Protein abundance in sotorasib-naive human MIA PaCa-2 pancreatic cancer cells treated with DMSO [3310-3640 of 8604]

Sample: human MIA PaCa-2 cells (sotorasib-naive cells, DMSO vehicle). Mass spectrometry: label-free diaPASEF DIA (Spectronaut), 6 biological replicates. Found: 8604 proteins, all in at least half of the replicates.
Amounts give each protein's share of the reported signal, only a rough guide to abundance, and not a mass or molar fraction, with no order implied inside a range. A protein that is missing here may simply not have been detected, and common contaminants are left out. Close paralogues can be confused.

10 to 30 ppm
* 016
* AAK1, AP2 associated kinase 1
* AARSD1, Alanyl-tRNA editing protein Aarsd1
* ACBD5, Acyl-CoA-binding domain-containing protein 5
* ACOT8, Acyl-coenzyme A thioesterase 8
* ACTR10, Actin-related protein 10
* ACY1, Aminoacylase-1
* ADPGK, ADP-dependent glucokinase
* ADPRS, ADP-ribosylhydrolase ARH3
* AFG2B, ATPase family gene 2 protein homolog B
* AIDA, Axin interactor, dorsalization-associated protein
* AIFM2, Ferroptosis suppressor protein 1
* AIP, AH receptor-interacting protein
* AKAP1, A-kinase anchor protein 1, mitochondrial
* AKT2, RAC-beta serine/threonine-protein kinase
* ALDOC, Fructose-bisphosphate aldolase C
* ALG3, Dol-P-Man:Man(5)GlcNAc(2)-PP-Dol alpha-1,3-mannosyltransferase
* ANKLE2, Ankyrin repeat and LEM domain-containing protein 2
* ANKZF1, tRNA endonuclease ANKZF1
* APH1A, Gamma-secretase subunit APH-1A
* ARFGAP1, ADP-ribosylation factor GTPase-activating protein 1
* ARFGAP2, ADP ribosylation factor GTPase activating protein 2
* ARFGAP3, ADP-ribosylation factor GTPase-activating protein 3
* ARHGEF18, Rho guanine nucleotide exchange factor 18
* ARHGEF7, Rho guanine nucleotide exchange factor 7
* ATG16L1, Autophagy-related protein 16-1
* ATP2C1, Calcium-transporting ATPase type 2C member 1
* ATP5MJ, ATP synthase F(0) complex subunit j, mitochondrial
* ATPAF1, ATP synthase mitochondrial F1 complex assembly factor 1
* AVL9, Late secretory pathway protein AVL9 homolog
* BABAM2, BRISC and BRCA1-A complex member 2
* BCKDHB, 2-oxoisovalerate dehydrogenase subunit beta, mitochondrial
* BCL7B, B-cell CLL/lymphoma 7 protein family member B
* BIRC5, Baculoviral IAP repeat-containing protein 5
* BPNT2, Golgi-resident adenosine 3',5'-bisphosphate 3'-phosphatase
* BRD2, Bromodomain-containing protein 2
* BTAF1, TATA-binding protein-associated factor 172
* BUD13, BUD13 homolog
* C12orf57, Protein C10
* C1orf122, Uncharacterized protein C1orf122
* CAAP1, Caspase activity and apoptosis inhibitor 1
* CCS, Copper chaperone for superoxide dismutase
* CD109, CD109 antigen
* CD63, CD63 antigen
* CDIPT, CDP-diacylglycerol--inositol 3-phosphatidyltransferase
* CDK18, Cyclin-dependent kinase 18
* CDK2AP1, Cyclin-dependent kinase 2-associated protein 1
* CDK6, Cyclin-dependent kinase 6
* CEP43, Centrosomal protein 43
* CEP55, Centrosomal protein of 55 kDa
* CHD8, Chromodomain-helicase-DNA-binding protein 8
* CHDH, Choline dehydrogenase, mitochondrial
* CLCN7, H(+)/Cl(-) exchange transporter 7
* CLN6, Ceroid-lipofuscinosis neuronal protein 6
* COG4, Conserved oligomeric Golgi complex subunit 4
* COPS7B, COP9 signalosome complex subunit 7b
* COQ6, Ubiquinone biosynthesis monooxygenase COQ6, mitochondrial
* COX15, Heme A synthase COX15
* CRYZL1, Quinone oxidoreductase-like protein 1
* CSNK1D, Casein kinase I isoform delta
* CTDNEP1, CTD nuclear envelope phosphatase 1
* CWC22, Pre-mRNA-splicing factor CWC22 homolog
* CWC27, Spliceosome-associated protein CWC27 homolog
* CYB561A3, Lysosomal membrane ascorbate-dependent ferrireductase CYB561A3
* DAXX, Death domain-associated protein 6
* DCAF7, DDB1- and CUL4-associated factor 7
* DERL1, Derlin-1
* DGCR2, Integral membrane protein DGCR2/IDD
* DHRS7, Dehydrogenase/reductase SDR family member 7
* DMAC1, Distal membrane-arm assembly complex protein 1
* EHBP1, EH domain-binding protein 1
* EHD2, EH domain-containing protein 2
* EHD3, EH domain-containing protein 3
* EHMT2, Histone-lysine N-methyltransferase EHMT2
* EIF2B2, Translation initiation factor eIF2B subunit beta
* EIF4EBP1, Eukaryotic translation initiation factor 4E-binding protein 1
* EIF4G3, Eukaryotic translation initiation factor 4 gamma 3
* EIPR1, EARP and GARP complex-interacting protein 1
* ELL, RNA polymerase II elongation factor ELL
* EPHB2, Ephrin type-B receptor 2
* EPS8L3, Epidermal growth factor receptor kinase substrate 8-like protein 3
* ERAP1, Endoplasmic reticulum aminopeptidase 1
* ERGIC1, Endoplasmic reticulum-Golgi intermediate compartment protein 1
* ERGIC3, Endoplasmic reticulum-Golgi intermediate compartment protein 3
* ERI3, ERI1 exoribonuclease 3
* EXOC1, Exocyst complex component 1
* EXOC7, Exocyst complex component 7
* FAM136A, Protein FAM136A
* FAM83D, Protein FAM83D
* FAM98B, Protein FAM98B
* FBXW11, F-box/WD repeat-containing protein 11
* FERMT1, Fermitin family homolog 1
* FMNL2, Formin-like protein 2
* FNBP4, Formin-binding protein 4
* FNTA, Protein farnesyltransferase/geranylgeranyltransferase type-1 subunit alpha
* FRYL, Protein furry homolog-like
* FSCN1, Fascin
* GALE, UDP-glucose 4-epimerase
* GGCX, Vitamin K-dependent gamma-carboxylase
* GINS1, DNA replication complex GINS protein PSF1
* GINS3, DNA replication complex GINS protein PSF3
* GLE1, mRNA export factor GLE1
* GLMN, Glomulin
* GMPPA, Mannose-1-phosphate guanylyltransferase regulatory subunit alpha
* GNA13, Guanine nucleotide-binding protein subunit alpha-13
* GOLGA2, Golgin A2
* GOLGA3, Golgin subfamily A member 3
* GOLGB1, Golgin subfamily B member 1
* GORASP2, Golgi reassembly-stacking protein 2
* GPN1, GPN-loop GTPase 1
* GRK2, Beta-adrenergic receptor kinase 1
* GSS, Glutathione synthetase
* GTF2H3, General transcription factor IIH subunit 3
* HACD2, Very-long-chain (3R)-3-hydroxyacyl-CoA dehydratase 2
* HDAC3, Histone deacetylase 3
* HEBP2, Heme-binding protein 2
* HIF1AN, Hypoxia-inducible factor 1-alpha inhibitor
* HMGCS1, Hydroxymethylglutaryl-CoA synthase, cytoplasmic
* HOOK3, Protein Hook homolog 3
* HPS6, BLOC-2 complex member HPS6
* HYPK, Huntingtin-interacting protein K
* IGBP1, Immunoglobulin-binding protein 1
* IMUP, Immortalization up-regulated protein
* INCENP, Inner centromere protein
* INO80E, INO80 complex subunit E
* INTS4, Integrator complex subunit 4
* INTS7, Integrator complex subunit 7
* IPO8, Importin-8
* IQGAP3, Ras GTPase-activating-like protein IQGAP3
* IRAK1, Interleukin-1 receptor-associated kinase 1
* IRF2BP2, Interferon regulatory factor 2-binding protein 2
* ISCA1, Iron-sulfur cluster assembly 1 homolog, mitochondrial
* ISOC1, Isochorismatase domain-containing protein 1
* ITPR3, Inositol 1,4,5-trisphosphate-gated calcium channel ITPR3
* KCTD5, BTB/POZ domain-containing protein KCTD5
* KIDINS220, Kinase D-interacting substrate of 220 kDa
* KLC2, Kinesin light chain 2
* KNTC1, Kinetochore-associated protein 1
* LGALS8, Galectin-8
* LMO7, LIM domain 7
* LONP2, Lon protease homolog 2, peroxisomal
* LRBA, LPS responsive beige-like anchor protein
* LYRM4, LYR motif-containing protein 4
* LYZ, Lysozyme C
* MACC1, Metastasis-associated in colon cancer protein 1
* MAN2A1, Alpha-mannosidase 2
* MBLAC2, Acyl-coenzyme A thioesterase MBLAC2
* MBNL2, Muscleblind-like protein 2
* MEA1, Male-enhanced antigen 1
* MED4, Mediator of RNA polymerase II transcription subunit 4
* METTL1, tRNA (guanine-N(7)-)-methyltransferase
* MGMT, Methylated-DNA--protein-cysteine methyltransferase
* MGST2, Microsomal glutathione S-transferase 2
* MMTAG2, Multiple myeloma tumor-associated protein 2
* MORF4L1, Mortality factor 4-like protein 1
* MPHOSPH8, M-phase phosphoprotein 8
* MPZL1, Myelin protein zero-like protein 1
* MRPS11, Small ribosomal subunit protein uS11m
* MRPS12, Small ribosomal subunit protein uS12m
* MRPS24, Small ribosomal subunit protein uS3m
* MT-ATP8, ATP synthase F(0) complex subunit 8
* MT-ND2, NADH-ubiquinone oxidoreductase chain 2
* MTAP, S-methyl-5'-thioadenosine phosphorylase
* MTERF3, Transcription termination factor 3, mitochondrial
* MTG1, Mitochondrial ribosome-associated GTPase 1
* MYH14, Myosin-14
* NAA20, N-alpha-acetyltransferase 20
* NAA35, N-alpha-acetyltransferase 35, NatC auxiliary subunit
* NDE1, Nuclear distribution protein nudE homolog 1
* NDUFB1, NADH dehydrogenase [ubiquinone] 1 beta subcomplex subunit 1
* NDUFV3, NADH dehydrogenase [ubiquinone] flavoprotein 3, mitochondrial
* NFIC, Nuclear factor 1 C-type
* NFYC, Nuclear transcription factor Y subunit gamma
* NKTR, NK-tumor recognition protein
* NOA1, Nitric oxide-associated protein 1
* NPC1, NPC intracellular cholesterol transporter 1
* NPTN, Neuroplastin
* NRF1, Nuclear respiratory factor 1
* NSD2, Histone-lysine N-methyltransferase NSD2
* NSMCE1, Non-structural maintenance of chromosomes element 1 homolog
* NT5DC2, 5'-nucleotidase domain-containing protein 2
* NUF2, Kinetochore protein Nuf2
* NUMBL, Numb-like protein
* OCRL, Inositol polyphosphate 5-phosphatase OCRL
* OPA3, Optic atrophy 3 protein
* ORC4, Origin recognition complex subunit 4
* ORMDL1, ORM1-like protein 1
* OSBPL1A, Oxysterol-binding protein-related protein 1
* OSGEP, tRNA N6-adenosine threonylcarbamoyltransferase
* OSTC, Oligosaccharyltransferase complex subunit OSTC
* P3H4, Endoplasmic reticulum protein SC65
* P4HA2, Prolyl 4-hydroxylase subunit alpha-2
* PAAF1, Proteasomal ATPase-associated factor 1
* PAIP1, Polyadenylate-binding protein-interacting protein 1
* PAXBP1, PAX3- and PAX7-binding protein 1
* PBXIP1, Pre-B-cell leukemia transcription factor-interacting protein 1
* PCCA, Propionyl-CoA carboxylase alpha chain, mitochondrial
* PCCB, Propionyl-CoA carboxylase beta chain, mitochondrial
* PCGF1, Polycomb group RING finger protein 1
* PDCD4, Programmed cell death protein 4
* PDE6D, Retinal rod rhodopsin-sensitive cGMP 3',5'-cyclic phosphodiesterase subunit delta
* PDXP, Chronophin
* PEX14, Peroxisomal membrane protein PEX14
* PHF14, PHD finger protein 14
* PHF2, Lysine-specific demethylase PHF2
* PIGK, GPI-anchor transamidase
* PIK3C3, Phosphatidylinositol 3-kinase catalytic subunit type 3
* PINX1, PIN2/TERF1-interacting telomerase inhibitor 1
* PIP4P1, Type 1 phosphatidylinositol 4,5-bisphosphate 4-phosphatase
* PLPP1, Phospholipid phosphatase 1
* PLS1, Plastin-1
* POF1B, Protein POF1B
* POLA2, DNA polymerase alpha subunit B
* POLD2, DNA polymerase delta subunit 2
* POLD3, DNA polymerase delta subunit 3
* POLE2, DNA polymerase epsilon subunit 2
* POLG, DNA polymerase subunit gamma-1
* POM121, Nuclear envelope pore membrane protein POM 121
* PPIL2, RING-type E3 ubiquitin-protein ligase PPIL2
* PPM1A, Protein phosphatase 1A
* PPM1B, Protein phosphatase 1B
* PPP1R2, Protein phosphatase inhibitor 2
* PPP6R1, Serine/threonine-protein phosphatase 6 regulatory subunit 1
* PPT2, HCG1999928, isoform CRA_a
* PRIM1, DNA primase small subunit
* PRKAR1B, cAMP-dependent protein kinase type I-beta regulatory subunit
* PRKRA, Interferon-inducible double-stranded RNA-dependent protein kinase activator A
* PROCR, Endothelial protein C receptor
* PRPF39, Pre-mRNA-processing factor 39
* PRR11, Proline-rich protein 11
* PTDSS1, Phosphatidylserine synthase 1
* PYGM, Glycogen phosphorylase, muscle form
* RAB33B, Ras-related protein Rab-33B
* RAB43, Ras-related protein Rab-43
* RABGAP1, Rab GTPase-activating protein 1
* RAD23A, UV excision repair protein RAD23 homolog A
* RANBP10, Ran-binding protein 10
* RB1, Retinoblastoma-associated protein
* RBBP6, E3 ubiquitin-protein ligase RBBP6
* RBM45, RNA-binding protein 45
* RBM47, RNA-binding protein 47
* RBP2, Retinol-binding protein 2
* REEP4, Receptor expression-enhancing protein 4
* RETREG3, Reticulophagy regulator 3
* RGS10, Regulator of G-protein signaling 10
* RHBDD2, Rhomboid domain-containing protein 2
* RILPL2, RILP-like protein 2
* RNF213, Ring finger protein 213
* RPRD2, Regulation of nuclear pre-mRNA domain-containing protein 2
* RPS6KA4, Ribosomal protein S6 kinase alpha-4
* RSBN1L, Lysine-specific demethylase RSBN1L
* RTF2, Replication termination factor 2
* S100A13, Protein S100-A13
* SAMD1, Sterile alpha motif domain-containing protein 1
* SCAF1, Splicing factor, arginine/serine-rich 19
* SCAMP1, Secretory carrier-associated membrane protein 1
* SCFD2, Sec1 family domain-containing protein 2
* SCYL2, SCY1-like protein 2
* SDF2, Stromal cell-derived factor 2
* SDSL, Serine dehydratase-like
* SEL1L, Protein sel-1 homolog 1
* SELENOT, Thioredoxin reductase-like selenoprotein T
* SFSWAP, Splicing factor, suppressor of white-apricot homolog
* SH3GLB1, Endophilin-B1
* SH3GLB2, Endophilin-B2
* SLC25A14, Brain mitochondrial carrier protein 1
* SLC25A17, Peroxisomal membrane protein PMP34
* SLC25A36, Solute carrier family 25 member 36
* SLC33A1, Acetyl-coenzyme A transporter 1
* SLC4A7, Sodium bicarbonate cotransporter 3
* SLC6A8, Sodium- and chloride-dependent creatine transporter 1
* SLCO4A1, Solute carrier organic anion transporter family member 4A1
* SMAD4, Mothers against decapentaplegic homolog 4
* SMARCB1, SWI/SNF-related matrix-associated actin-dependent regulator of chromatin subfamily B member 1
* SMARCD2, SWI/SNF-related matrix-associated actin-dependent regulator of chromatin subfamily D member 2
* SNX4, Sorting nexin-4
* SPINT2, Kunitz-type protease inhibitor 2
* SPTY2D1, Protein SPT2 homolog
* STAG1, Cohesin subunit SA-1
* STAM, Signal transducing adapter molecule 1
* STARD3NL, STARD3 N-terminal-like protein
* STEEP1, STING ER exit protein
* STRN3, Striatin-3
* STX18, Syntaxin-18
* SUN2, SUN domain-containing protein 2
* SUV39H1, Histone-lysine N-methyltransferase SUV39H1
* SVIL, Supervillin
* SWAP70, Switch-associated protein 70
* TAF12, Transcription initiation factor TFIID subunit 12
* TAF5, Transcription initiation factor TFIID subunit 5
* TAF6, Transcription initiation factor TFIID subunit 6
* TAP2, ABC-type antigen peptide transporter
* TATDN1, Deoxyribonuclease TATDN1
* TBC1D23, TBC1 domain family member 23
* TBC1D5, TBC1 domain family member 5
* TEAD4, Transcriptional enhancer factor TEF-3
* TFCP2, Alpha-globin transcription factor CP2
* TGOLN2, Trans-Golgi network integral membrane protein 2
* THADA, tRNA (32-2'-O)-methyltransferase regulator THADA
* THOC7, THO complex subunit 7
* TLE3, Transducin-like enhancer protein 3
* TMEM115, Transmembrane protein 115
* TMEM256, Transmembrane protein 256
* TOR3A, Torsin-3A
* TRIM16, Tripartite motif-containing protein 16
* TRIM24, Transcription intermediary factor 1-alpha
* TRIM26, Tripartite motif-containing protein 26
* TRIP11, Thyroid receptor-interacting protein 11
* TRIR, Telomerase RNA component interacting RNase
* TRUB2, Pseudouridylate synthase TRUB2, mitochondrial
* TSEN15, tRNA-splicing endonuclease subunit Sen15
* UBAP2, Ubiquitin-associated protein 2
* UBE2G1, Ubiquitin-conjugating enzyme E2 G1
* UBR3, E3 ubiquitin-protein ligase UBR3
* UQCC3, Ubiquinol-cytochrome-c reductase complex assembly factor 3
* USP48, Ubiquitin carboxyl-terminal hydrolase 48
* UTRN, Utrophin
* VBP1, Prefoldin subunit 3
* VIL1, Villin-1
* VPS25, Vacuolar protein-sorting-associated protein 25
* VWA8, von Willebrand factor A domain-containing protein 8
* WASHC4, WASH complex subunit 4
* WASHC5, WASH complex subunit 5
* WDR55, WD repeat-containing protein 55
* WIPI2, WD repeat domain phosphoinositide-interacting protein 2
* XPO4, Exportin-4
* YIF1B, Protein YIF1B
* ZC3HC1, Zinc finger C3HC-type protein 1
* ZCRB1, Zinc finger CCHC-type and RNA-binding motif-containing protein 1
* ZFTRAF1, Zinc finger TRAF-type-containing protein 1
* ZNHIT2, Zinc finger HIT domain-containing protein 2